**Ubiquitin carboxyl-terminal hydrolase (VIT_02s0234g00100) in Vitis vinifera [D7T5I6]**

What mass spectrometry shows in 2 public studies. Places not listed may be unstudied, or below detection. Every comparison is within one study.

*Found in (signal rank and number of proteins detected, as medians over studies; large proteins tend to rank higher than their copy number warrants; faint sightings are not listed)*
- leaf petiole (Vitis vinifera with Grapevine red blotch virus)	no. 1600 of 4000 (1 study)
- leaf petiole	no. 1600 of 3900 (1 study)

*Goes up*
- veraison vs pre-veraison, in berry mesocarp of Niagara Rosada grapevine: quantified only in Veraison (n=3)
- post-veraison vs pre-veraison, in berry mesocarp of Niagara Rosada grapevine: quantified only in Post-veraison (n=3)